== bin2b (Bridging integrator 2b) in Danio rerio ==

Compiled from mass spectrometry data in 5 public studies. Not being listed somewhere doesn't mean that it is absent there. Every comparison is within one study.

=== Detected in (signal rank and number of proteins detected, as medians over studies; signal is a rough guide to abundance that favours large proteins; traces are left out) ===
* sperm  no. 1600 of 4700 (1 study)
* embryo  no. 2100 of 3800 (1 study)
* atrium  no. 3400 of 5300 (1 study)
* larval trunk  no. 3700 of 5700 (1 study)
* PAC2 cells  no. 4300 of 6400 (1 study)